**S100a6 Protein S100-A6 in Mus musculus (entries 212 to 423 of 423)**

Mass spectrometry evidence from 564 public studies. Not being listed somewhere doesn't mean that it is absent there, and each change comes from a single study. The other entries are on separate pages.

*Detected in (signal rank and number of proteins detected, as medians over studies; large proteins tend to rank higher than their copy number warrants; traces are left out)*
- liver | no. 2100 of 5700 (42 studies, middle half 1600 to 2900)
- Y1 cells | no. 1600 of 3400 (1 study)
- brain endothelial cells | no. 1700 of 3700 (2 studies, 590 to 2900)
- cerebral cortex | no. 2400 of 6700 (6 studies, 970 to 4900)
- alveolar type 2 cells | no. 1800 of 3700 (1 study)
- cardiac outflow tract | no. 2300 of 6200 (1 study)
- small intestine | no. 2500 of 6900 (1 study)
- cardiac endothelial cells | no. 1400 of 2100 (1 study)
- cortex | no. 2000 of 4200 (1 study)
- prefrontal cortex | no. 2300 of 5700 (2 studies, 2100 to 2500)
- N9 microglia | no. 2400 of 6300 (1 study)
- anterior presomitic mesoderm | no. 2700 of 7500 (1 study)
- activated splenocytes | no. 2200 of 5000 (1 study)
- cerebellum | no. 2500 of 6600 (3 studies, 1900 to 4000)
- Ba/F3 cells | no. 1700 of 2900 (1 study)
- brain | no. 2500 of 6400 (16 studies, middle half 2100 to 3300)
- neural stem cells | no. 2500 of 6000 (2 studies, 540 to 4400)
- hippocampus | no. 2300 of 4900 (10 studies, middle half 2100 to 2600)
- sperm | no. 2100 of 4200 (3 studies, 280 to 2400)
- spermatogonia | no. 2200 of 4600 (1 study)
- somites | no. 2900 of 7500 (1 study)
- frontal cortex | no. 2100 of 4000 (2 studies, 560 to 3700)
- naive CD4+ T cells | no. 2000 of 3100 (1 study)
- alveolar macrophages | no. 2400 of 4000 (1 study)
- leukemia stem cells | no. 3000 of 6100 (2 studies, 1200 to 4700)
- large intestine | no. 3300 of 7300 (1 study)
- striatum | no. 2700 of 4500 (3 studies, 820 to 5500)
- Th17 cells | no. 3200 of 6000 (1 study)
- T-cell blasts | no. 2800 of 4100 (1 study)
- glomerulus | no. 2900 of 4200 (3 studies, 170 to 3300)
- forebrain | no. 3900 of 7600 (1 study)
- thalamus | no. 4700 of 8800 (1 study)
- ML-1 cells | no. 4300 of 7000 (1 study)
- gonadal adipose tissue | no. 4200 of 6400 (1 study)
- IMG microglial cells | no. 5200 of 8300 (1 study)

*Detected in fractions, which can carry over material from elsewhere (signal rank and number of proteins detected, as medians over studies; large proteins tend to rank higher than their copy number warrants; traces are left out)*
- small intestinal epithelial cells, cytosol | no. 2 of 4900 (1 study)
- hepatic stellate cells, cytosol | no. 3 of 3100 (1 study)
- gonadal white adipocytes, culture medium | no. 22 of 6900 (1 study)
- mesothelial cells, cytosol | no. 21 of 4200 (1 study)
- brain endothelial cells, extracellular vesicles | no. 25 of 4900 (1 study)
- 8661 pancreatic cancer cells, culture medium | no. 21 of 2600 (1 study)
- bone marrow neutrophils, neutrophil extracellular traps | no. 28 of 4600 (1 study)
- 3T3-J2 fibroblasts, culture medium | no. 15 of 1100 (1 study)
- bone marrow neutrophils, neutrophil extracellular traps (Mus musculus with SFTS virus) | no. 30 of 4200 (1 study)
- cultured cancer cell lines, extracellular vesicles | no. 21 of 1400 (1 study)
- embryonic fibroblasts, culture medium | no. 29 of 2300 (2 studies)
- 9091 pancreatic cancer cells, culture medium | no. 39 of 2700 (1 study)
- pancreatic cancer cells, culture medium | no. 41 of 2800 (1 study)
- K7M2 cells, extracellular vesicles | no. 23 of 700 (1 study)
- SCLC cells, extracellular vesicles | no. 44 of 2300 (1 study)
- E0771 LM2 cells, plasma membrane | no. 54 of 3300 (1 study)
- bone marrow, cytoplasm | no. 92 of 7300 (1 study)
- cytotoxic T cells, culture medium | no. 35 of 1000 (1 study)
- brain endothelial cells, culture medium | no. 58 of 2000 (1 study)
- C2C12 myotubes, culture medium | no. 46 of 1200 (1 study)
- sciatic nerve, myelin | no. 47 of 1000 (1 study)
- lung, soluble fraction | no. 81 of 1900 (1 study)
- iKras PDAC cells, OOPS organic phase | no. 100 of 2600 (1 study)
- 67NR cells, extracellular vesicles | no. 45 of 510 (1 study)
- dental epithelium, nucleus | no. 100 of 2000 (1 study)
- lung, nuclear extract | no. 200 of 7400 (1 study)
- tail tendon, soluble fraction | no. 120 of 2600 (1 study)
- lung, extracellular vesicles | no. 140 of 2600 (1 study)
- lung, insoluble fraction | no. 120 of 2000 (1 study)
- astrocytes, culture medium | no. 190 of 3400 (1 study)
- bronchoalveolar lavage fluid, extracellular vesicles | no. 48 of 220 (1 study)
- embryonic fibroblasts, cytoplasm | no. 150 of 2000 (1 study)
- small intestinal epithelial cells, membranes | no. 310 of 6400 (1 study)
- bone marrow-derived macrophages, culture medium | no. 150 of 1200 (1 study)
- MC3T3-E1 cells, matrix vesicles | no. 180 of 1600 (1 study)
- RAW264.7 cells, culture medium | no. 120 of 680 (1 study)
- dental epithelium, cytoplasm | no. 150 of 790 (1 study)
- dermal fibroblasts, culture medium | no. 180 of 1200 (2 studies, 140 to 220)
- pancreatic cancer cell lines, culture medium | no. 140 of 650 (1 study)
- 4T1 cells, big extracellular vesicles | no. 150 of 620 (1 study)
- Neuro-2a cells, soluble fraction | no. 220 of 1300 (1 study)
- C2C12 cells, cytoplasm | no. 520 of 6900 (1 study)
- bone marrow c-Kit+ cells, culture medium | no. 220 of 1000 (1 study)
- bone marrow, membranes | no. 650 of 8500 (1 study)
- tail tendon, high salt/SDS extract | no. 250 of 1100 (1 study)
- cytotoxic T cells, extracellular vesicles | no. 300 of 1500 (1 study)
- iKras PDAC cells, RNA-bound proteins (OOPS interface) | no. 360 of 2200 (1 study)
- GT1-7 cells, light organelle pellet | no. 470 of 3500 (1 study)
- hepatic stellate cells, membranes | no. 500 of 3900 (1 study)
- hepatocytes, culture medium | no. 350 of 1400 (1 study)
- cortical neuron soma, soma | no. 730 of 5800 (1 study)
- embryonic stem cells, nucleus | no. 880 of 6700 (1 study)
- embryonic fibroblasts, membranes | no. 680 of 3700 (1 study)
- brain microvessels, microvascular fragments | no. 1100 of 9100 (1 study)
- kidney, nuclear extract | no. 1100 of 7200 (1 study)
- mesothelial cells, membranes | no. 1000 of 6000 (1 study)
- MH-S cells, extracellular vesicles | no. 880 of 4300 (1 study)
- spinal cord, insoluble fraction | no. 840 of 3800 (1 study)
- brown adipose tissue, mitochondria | no. 900 of 4300 (1 study)
- heart, membranes | no. 770 of 2700 (1 study)
- embryonic stem cells, chromatin | no. 2300 of 7900 (1 study)

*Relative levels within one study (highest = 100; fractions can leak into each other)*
- glomerular endothelial cells 100, mesangial cells 24
- lung 100, spleen 56
- kidney 100, brain 29, liver 28
- lung 100, large intestine 56, stomach 48, subcutaneous white adipose tissue 41, down to gonadal adipose tissue 34
- sciatic nerve 100, dorsal root ganglion 47, paw skin 19, dorsal spinal cord 5

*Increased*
- day 15 vs day 13 [amniotic fluid of mouse fetuses]: 4.7x (n=3)
- day 17 vs day 15 [amniotic fluid of mouse fetuses]: 65x (n=3)
- day 17 vs day 11 [amniotic fluid of mouse fetuses]: 15x (n=3)
- LPS and IL-4 (24 h) vs naive [CD19+ B cells sorted from lymph nodes of adult C57BL/6 mice]: 1.9x (n=3)
- Compound 27 Elovl1 inhibitor (5 days) vs vehicle [cytoplasmic fraction of bone marrow cells from INR leukemic mice co-cultured with bone marrow endothelial cells]: 1.6x (n=3)
- leukemia with heterozygous mutant IL7R vs control pro/pre-B cells [sorted CD45-intermediate B220-intermediate IgM-negative pro- and pre-B cell precursors from bone marrow of mice]: quantified only in IL7R het leukemia (n=3)
- Tmed10 knockout vs non-targeting control sgRNA [anti-CD3-activated CD8 T cells from spleens of OT-I/Cas9 mice, expanded in culture]: 1.6x (n=6)
- DSS colitis day 80 vs healthy [decellularized extracellular matrix of colon from mice]: 1.8x (n=5)
- lysolecithin lesion at 7 dpi vs no injection [corpus callosum of mice]: 2.1x (n=4)
- lysolecithin lesion at 14 dpi vs no injection [corpus callosum of mice]: 2.7x (n=5)
- Adam15 knockout vs wild type [serum-free conditioned medium of mouse CT26 colon carcinoma cells]: 1.6x (n=3)
- Hpb infection (day 14) vs naive, in mast cell ST2 cKO mice [duodenum of adult MCPT5Cre x ST2f/f mast cell ST2 conditional knockout mice]: 2.7x (n=4)
- Yamanaka factor induction (i4F-NES) vs control [cortex of E15.5 mouse embryos]: quantified only in Yamanaka factors (n=4)
- 24 h of epiblast-like cell induction vs untreated [mouse embryonic stem cells (E14TG2a) differentiated towards epiblast-like cells]: quantified only in 24 h (n=4)
- serum/LIF steady state vs 2iL ground state [mouse E14Tg2a embryonic stem cells]: 70x (n=3)
- epiblast-like stem cells (72 h) vs 2iL ground state [mouse E14Tg2a embryonic stem cells]: 11x (n=3)
- 2iL to serum/LIF for 1 day vs 2iL [mouse E14Tg2a embryonic stem cells]: 86x (n=3)
- 2iL to serum/LIF for 3 days vs 2iL [mouse E14Tg2a embryonic stem cells]: 14x (n=3)
- 2iL to serum/LIF for 7 days vs 2iL [mouse E14Tg2a embryonic stem cells]: 25x (n=3)
- epiblast-like cells (48 h differentiation) vs naive embryonic stem cells, both wild type [epiblast-like cells differentiated for 48 h from mouse J1 embryonic stem cells vs naive mouse J1 embryonic stem cells cultured in 2i/LIF]: 29x (n=3)
- 50 nM rapamycin (40 h) vs DMSO in Elp3 knockout cells [mouse EPP2 pancreatic cancer cells with doxycycline-induced Cas9]: 1.5x (n=5)
- medium from Atg7 knockout adipocytes vs medium from wild type adipocytes, both on high-fat diet [medium conditioned for 24 h by gonadal white adipose tissue adipocytes from high-fat-diet-fed mice]: 1.8x (n=4)
- Bud23 knockout (Mck-Cre) vs Cre-negative littermate control [hearts of 26-day-old Bud23 fl/fl mice]: 2.5x (n=3)
- heterozygous Chchd10 mutant knock-in vs wild type [heart tissue of mice]: 1.3x (n=4)
- Tg-SwDI vs wild type, both placebo treated [hippocampus of female mice]: 2x (n=4)
- day 4 neutrophils vs day 0 progenitors, control cells [neutrophils differentiated from mouse Hoxb8 cells for 4 days vs mouse Hoxb8 cell-derived progenitors, before differentiation]: 86x (n=3)
- Pam3CSK4 (100 ng/mL, 6 h) vs untreated [immortalized bone-marrow-derived macrophages from mice]: 8.2x (n=3)
- transfected Kdo2-lipid A (1 ng/mL, 24 h) vs untreated [immortalized bone-marrow-derived macrophages from mice]: 6.4x (n=3)
- Pam3CSK4 priming then transfected Kdo2-lipid A vs untreated [immortalized bone-marrow-derived macrophages from mice]: 7.4x (n=3)
- Pam3CSK4 priming then transfected lipid IVa vs untreated [immortalized bone-marrow-derived macrophages from mice]: 7.5x (n=3)
- hymeglusin vs untreated control [mouse small intestinal organoids grown in culture]: 2.1x (n=3)
- 4-OHT-induced Cdk8 deletion (Cdk8/19 knockout) vs ethanol vehicle [small intestinal organoids from VillinCreER T2 Cdk8 flox/flox Cdk19 knockout mice]: 1.7x (n=3)
- unilateral ureteral obstruction vs sham operation [kidney of adult mice]: 14x (n=5)
- sepsis-associated acute kidney injury vs sepsis without kidney injury, both 24 h after LPS [kidney of adult male C57BL/6 mice]: 2.1x (n=6)
- liver-specific Uox knockout vs control [kidney of mice with hepatocyte-specific Uox deletion and control mice]: 4.2x (n=6)
- anti-THSD7A IgG vs control IgG, in wild-type mice [isolated glomeruli of mice]: 1.5x (n=7)
- ethanol vs untreated, in Bbs4 knockout cells [mouse kidney medullary (KM) cells]: 3.1x (n=3)
- K6W-Ub transgenic vs wild type, at postnatal day 1 [whole lenses of postnatal day 1 C57BL/6J mice]: 3.1x (n=3)
- postnatal day 1 vs embryonic day 15.5, wild type [whole lenses of postnatal day 1 C57BL/6J mice vs whole lenses of embryonic day 15.5 C57BL/6J mice]: 2x (n=3)
- postnatal day 30 vs postnatal day 1, wild type [whole lenses of postnatal day 30 C57BL/6J mice vs whole lenses of postnatal day 1 C57BL/6J mice]: 8.2x (n=3)
- AML1-ETO-driven vs MLL-AF9-driven leukemia [leukemia stem cell-enriched GFP+Kit+ bone marrow cells from mice transplanted with LSK cells transduced with an oncogene]: 34x (n=4)
- CCl4 vs olive oil control [liver of male C57BL/6 mice]: 2.1x (n=3)
- hepatocyte Tsc1 knockout vs wild type [livers of adult female mice after 24 h fasting]: 1.5x (n=4)
- hepatocyte Tsc1 knockout with RagA GTP vs wild type [livers of adult female mice after 24 h fasting]: 4.8x (n=4)
- 450 mOsm/l medium vs 350 mOsm/l control, both at 37 °C [quiescent primary lung fibroblasts from mice, grown to confluence in culture]: 2.4x (n=2)
- 32 °C vs 37 °C, both in 350 mOsm/l medium [quiescent primary lung fibroblasts from mice, grown to confluence in culture]: 1.7x (n=2)
- IgE and IL-33 vs untreated [cultured primary mouse mast cells]: 2.9x (n=4)
- IL-4 and IL-33 vs untreated [cultured primary mouse mast cells]: 2.5x (n=4)
- IgE, IL-4 and IL-33 vs untreated [cultured primary mouse mast cells]: 2.3x (n=4)
- monocytic MDSC vs TAM [purified monocytic myeloid-derived suppressor cells differentiated ex vivo from bone marrow of C57BL/6 mice vs ex vivo differentiated bone marrow-derived myeloid cells of C57BL/6 mice cultured in B16F0-MCSF conditioned medium]: 6.1x (n=3)
- Ap2m1 knockout (tamoxifen) vs wild type (ethanol) [cultured neural progenitor cells from embryonic mouse telencephalon (Ap2m1 lox/lox CAG-Cre-ER) at day in vitro 3]: quantified only in AP-2 KO (n=3)
- beta-cell Vps41 knockout vs floxed control [pancreatic islets of female mice]: 7x (n=3)
- rd10 retinal degeneration vs wild type [retinas of young adult C57BL/6J mice raised in the dark until P28 then in cyclic light]: quantified only in rd10 (n=6)
- Pkp2 conditional knockout vs control [right ventricle of mice]: 2.1x (n=5)
- 4 weeks vs 1 week of age [spleen of C57BL/6J mice]: 2.1x (n=10)
- smooth muscle-specific LRP1 knockout vs wild type [superior mesenteric artery of 14-week-old mice]: 2.9x (n=4)
- NHWD870 (4 mg/kg, 3 weeks) vs untreated [testis of six-week-old male C57 mice]: 1.8x (n=3)

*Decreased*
- high-fat diet vs regular chow diet, 6 months [aorta of Ldlr-deficient mice]: 4.8x (n=4)
- chronic inflammation vs control, in CD11b-low precursors [Ly6C-high CD11b-low monocytes (homeostatic osteoclast precursors) sorted from bone marrow of mice]: 2.2x (n=4)
- FOXK1 overexpression vs empty vector, both activated with CD3/CD28 for 24 h [primary CD4+ T cells from mice transduced with a Foxk1 vector vs primary CD4+ T cells from mice transduced with an empty vector]: 2.2x (n=4)
- FOXK1 overexpression vs empty vector, both activated with CD3/CD28 for 48 h [primary CD4+ T cells from mice transduced with a Foxk1 vector vs primary CD4+ T cells from mice transduced with an empty vector]: 2.2x (n=4)
- CpG ODN 1668 vs vehicle control [CD8+ T cells from mouse spleen expanded ex vivo]: 2.3x (n=5)
- wild-type C. rodentium-attached cells (6 dpi) vs uninfected [EpCAM+ colonic epithelial cells sorted from distal colon of C57BL/6 mice]: 5.4x (n=3)
- CRM12 C. rodentium-attached cells (6 dpi) vs uninfected [EpCAM+ colonic epithelial cells sorted from distal colon of C57BL/6 mice]: 4.2x (n=3)
- C. rodentium-attached vs non-attached cells, CRM12 infection at 6 dpi [EpCAM+ colonic epithelial cells sorted from distal colon of C57BL/6 mice]: 1.6x (n=3)
- ZNG1 mutant vs wild type, both with Beng50 [cultured mouse cells with mutant ZNG1 vs cultured mouse cells with wild-type ZNG1]: 2x (n=4)
- Usp30 knockout vs wild type, IL-2 maintained [in vitro activated cytotoxic T lymphocytes from mouse, maintained in IL-2]: 1.5x (n=4)
- Usp30 knockout vs wild type, both restimulated with anti-CD3 for 4.5 h [in vitro activated cytotoxic T lymphocytes from mouse, maintained in IL-2]: 1.6x (n=4)
- CYLD-deficient vs wild-type, day 3 of reprogramming [mouse embryonic fibroblasts and early iPSC colonies during reprogramming with Yamanaka factors]: 4.2x (n=3)
- CYLD-deficient vs wild-type, day 4 of reprogramming [mouse embryonic fibroblasts and early iPSC colonies during reprogramming with Yamanaka factors]: 5.6x (n=3)
- 2i + LIF medium vs serum + LIF medium [46C mouse embryonic stem cells]: 4.1x (n=2)
- wild-type LSD1 rescue vs Lsd1 knockout [mouse CCE embryonic stem cells]: 1.6x (n=4)
- catalytic-mutant LSD1 (A540E/K662A) rescue vs Lsd1 knockout [mouse CCE embryonic stem cells]: 1.7x (n=4)
- LPS (24 h) vs untreated, in MARCKS knockout cells [immortalized mouse macrophages with CRISPR MARCKS knockout]: 1.5x (n=3)
- wild-type Citrobacter rodentium infection vs uninfected [intestinal epithelial cells isolated from the colon of mice]: 1.8x (n=2)
- NPLC0393 vs no NPLC0393, both with CCl4 [liver of male C57BL/6 mice]: 1.5x (n=3)
- HCC recurrence vs no recurrence [distant normal liver tissue of mice with hepatocellular carcinoma]: 1.6x (n=7)
- Ba-EVs (periodontitis model) vs control EVs [extracellular vesicles from mouse macrophage cultures]: 1.4x (n=3)
- osmotic stress (sucrose 450 mosm/L, 24 h) vs control medium, both mock transfected [mouse embryonic fibroblast (MEF) cells]: 1.8x (n=5)
- tirapazamine-resistant subline (kept in 5 µM tirapazamine) vs parental line [mouse MH22a hepatoma cells]: 1.6x (n=3)
- Mettl9 knockout vs wild type [neural stem cells differentiated in culture from mouse E14 embryonic stem cells]: 2.5x (n=3)
- 24 h 2D culture of primary hepatocytes vs whole liver [primary hepatocytes isolated from liver of adult male C57BL/6NTac mice and 2D-cultured vs liver of adult male C57BL/6NTac mice]: quantified only in Liver (n=8)
- female vs male, in aged mice [tear fluid of C57BL/6 mice]: 1.6x (n=9)

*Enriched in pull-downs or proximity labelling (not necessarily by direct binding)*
- doxycycline-induced V2 complementation vs no doxycycline [BiCAP GFP-trap pull-downs of FAM134B1-Venus fragment complexes from C2C12 myotubes]: 3.2x (n=4)
- wild-type Morc3-3xFLAG rescue pull-down vs untagged control pull-down [anti-FLAG pull-downs from crosslinked chromatin of mouse embryonic stem cells]: quantified only in Morc3 wt rescue (n=3)
- PROX1 pull-down vs IgG control, with benzonase [benzonase-treated chromatin immunoprecipitates from formaldehyde-crosslinked liver of C57BL/6N mice]: 3.6x (n=4)
- TMEM192-3xHA anti-HA LysoIP vs untagged background, cells expressing human APOE3 [anti-HA lysosome immunoprecipitates from mouse Neuro-2a neuroblastoma cells]: 11x (n=3)
- Advillin-Cre TurboID vs Cre-negative control, both given biotin water [streptavidin pull-downs from plantar paw skin of adult mice fed biotin water]: quantified only in TurboID peripheral terminals (n=9)

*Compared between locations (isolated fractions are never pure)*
- CD11b-high vs CD11b-low precursors, both from control mice [Mus musculus bone marrow monocytes]: 2.2x higher (n=4)
- cTECs vs mTECs [Mus musculus]: 1.8x lower (n=3)
- distal vs proximal colon epithelium [Mus musculus]: 2.4x higher (n=4)
- dorsal spinal cord vs dorsal root ganglia [Mus musculus]: 10x lower (n=6)
- kidney vs brain [Mus musculus]: 3.4x higher (n=2)
- kidney vs liver, ZT4 [Mus musculus nuclear extract]: 14x higher (n=3)
- kidney vs liver, ZT7 [Mus musculus nuclear extract]: 12x higher (n=3)
- kidney vs liver, ZT10 [Mus musculus nuclear extract]: 4.1x higher (n=3)
- abscess vs cortex, 4 days post infection [Mus musculus]: quantified only in Abscess 4 dpi (n=3)
- left atrium vs left ventricle [heart tissue of mice]: 2.9x higher (n=3)
- Lgr5-high cells vs Lgr5-low cells [Mus musculus]: 1.6x lower (n=12)
- lung vs kidney [Mus musculus]: quantified only in lung (n=3)
- lung vs liver, ZT7 [Mus musculus nuclear extract]: 67x higher (n=3)
- lung vs liver, ZT10 [Mus musculus nuclear extract]: 25x higher (n=3)
- mesangial cells vs endothelial cells [Mus musculus]: 4x lower (n=5)
- nucleus vs cytosol [mouse neural stem cells]: 3.2x lower (n=4)
- sorted mast cells vs total peritoneal exudate cells [Mus musculus]: 8.6x lower (n=6)
- pDC vs cDC1 [Mus musculus]: 2.6x lower (n=4)
- epithelial cell-enriched fraction vs whole jejunum tissue [Mus musculus]: 3.6x lower (n=9)
- exosomes vs parental cell lysate [Mus musculus T-cell blasts]: 9.6x higher (n=3)
- TIS vs parental cell lysate [Mus musculus T-cell blasts]: 8.3x higher (n=3)
- tendon vs central muscle [soleus muscle of mice, dissected into parts]: quantified only in tendon (n=4)
- tendon vs muscle-tendon junction [soleus muscle of mice, dissected into parts]: 3.6x higher (n=4)